# Proteins in extracellular vesicles of Lactiplantibacillus plantarum parent strain 8p-a3

Extracellular vesicles were collected from cultures of Lactiplantibacillus plantarum 8p-a3, a strain isolated from a commercial probiotic preparation, and their proteins were identified by mass spectrometry. This strain is the parent from which a derivative with raised resistance to amoxicillin-clavulanic acid and clarithromycin was selected step by step. Bacterial membrane vesicles bud from the cell envelope and carry membrane, surface and some cytoplasmic proteins.

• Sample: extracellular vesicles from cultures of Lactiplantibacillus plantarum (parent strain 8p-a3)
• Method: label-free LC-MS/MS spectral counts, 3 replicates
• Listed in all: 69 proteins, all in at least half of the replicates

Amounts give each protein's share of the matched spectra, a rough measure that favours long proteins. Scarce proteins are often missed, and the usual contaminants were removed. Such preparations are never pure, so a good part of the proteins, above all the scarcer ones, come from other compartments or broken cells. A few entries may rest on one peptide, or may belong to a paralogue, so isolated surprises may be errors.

JH395_10100 (ABC-type oligopeptide transport system): 8%; A0A151G9H3 (Deoxyribonuclease): 6.3%; A0A0G9F834 (Lipoprotein): 5.6%; A0A0G9FEF2 (Cell surface protein): 5.3%; JH395_13915 (Cell surface protein): 3.7%; mrcA (Carboxypeptidase): 3.1%; A0A7I0ER75 (Phage major capsid protein): 2.9%; gapA (Glyceraldehyde-3-phosphate dehydrogenase): 2.7%; prsA1 (Foldase protein PrsA 1): 2.5%; A0A0R2G2G3 (Cell surface protein): 2.3%; lepB (Signal peptidase I): 2.2%; A0A0R2GAU8 (Gamma-D-glutamate-meso-diaminopimelate muropeptidase): 2.2%; A0A0R2GJG8 (Lipoprotein): 2.2%; A0A0L7Y488 (PTS system mannose-specific IID component): 1.6%; A0A199QFB7 (Foldase protein PrsA): 1.5%; JH395_03790 (Membrane protein): 1.5%; A0A0R2GKD9 (D-alanyl-D-alanine carboxypeptidase): 1.2%; tuf (Elongation factor Tu): 1.2%; A0A0R2G4T7 (Endolytic murein transglycosylase): 1.1%; A0A0R2GDM5 (Lipoprotein): 1.1%; A0A0R2G838 (Extracellular protein): 1%; Lp19_1744 (Aggregation promoting factor): 1%; eno1 (Enolase 1): 0.99%.
JH395_02275 (serine-type D-Ala-D-Ala carboxypeptidase): 0.98%; LPJSA22_01868 (Class A beta-lactamase-related serine hydrolase): 0.97%; JH395_14870 (Cell surface protein): 0.9%; Lp19_0888 (Cell surface protein): 0.9%; A0A0G9GTF0 (Preprotein translocase YajC): 0.81%; A0A0R2G5P5 (Lipoprotein): 0.77%; JH395_05470 (ABC amino acid transport/signal transduction system): 0.77%; A0A0G9FF02 (Cell surface protein): 0.75%; JH395_11075 (Cell envelope-associated transcriptionalattenuator LytR-CpsA-Psr subfamily F2): 0.71%; JH395_07365 (DNA-binding protein HU): 0.62%; prsA2 (Foldase protein PrsA 2): 0.6%; ldh1 (L-lactate dehydrogenase 1): 0.59%; rpsC (Small ribosomal subunit protein uS3): 0.55%; A0A0R2GE47 (Extracellular protein): 0.53%; atpA (ATP synthase subunit alpha): 0.51%; A0A0M4CRF8 (Manganese transport protein MntH): 0.5%; groEL (Chaperonin GroEL): 0.5%; JH395_05775 (Cytochrome O ubiquinol oxidase): 0.47%; JH395_11525 (ABC-type amino acid transport system): 0.45%; amaP (Alkaline shock response membrane anchor protein AmaP): 0.45%; A0A199QC22 (Cell surface protein): 0.44%; JH395_05035 (Major capsid protein): 0.42%; Lp19_2208 (/ Glutamine transport system permease proteinGlnP): 0.4%.
JH395_06525 (LapA family protein): 0.36%; JH395_02175 (Amino acid ABC transporter ATP-binding protein): 0.31%; A0A0G9GNZ3 (ABC transporter permease): 0.31%; A0A2S1TDA6 (Glyceraldehyde-3-phosphate dehydrogenase): 0.31%; Lp19_1927 (Universal stress protein): 0.31%; A0A0R2GA25 (Lysin): 0.29%; rplS (Large ribosomal subunit protein bL19): 0.26%; JH395_14085 (Cell surface protein): 0.25%; pfkA (ATP-dependent 6-phosphofructokinase): 0.23%; pyk (Pyruvate kinase): 0.23%; rpsL (Small ribosomal subunit protein uS12): 0.23%; fbaA (Class II fructose-1): 0.23%; Lp19_2028 (Di-/tripeptide transporter): 0.22%; rseP (Zinc metalloprotease): 0.22%; JH395_06420 (ABC transporter permease): 0.22%; rplD (Large ribosomal subunit protein uL4): 0.21%; atpD (ATP synthase subunit beta): 0.21%; rpoB (DNA-directed RNA polymerase subunit beta): 0.21%; rplA (Large ribosomal subunit protein uL1): 0.19%; Lp19_1093 (Cell surface protein): 0.19%; A0A151G2E6 (Integral membrane protein): 0.19%; ldhD (D-lactate dehydrogenase): 0.18%; manX (PTS system mannose-specific EIIAB component): 0.18%.

Most of the leading proteins belong to the cell envelope: lipoproteins, cell surface proteins, PrsA foldases, signal peptidase, transporters, and enzymes that remodel peptidoglycan such as carboxypeptidases, a muropeptidase and a lytic transglycosylase. Cytoplasmic enzymes like glyceraldehyde-3-phosphate dehydrogenase, enolase and elongation factor Tu also appear; these are often found on the surface of lactobacilli. Phage major capsid proteins are present, so prophage-derived particles may co-purify with the vesicles.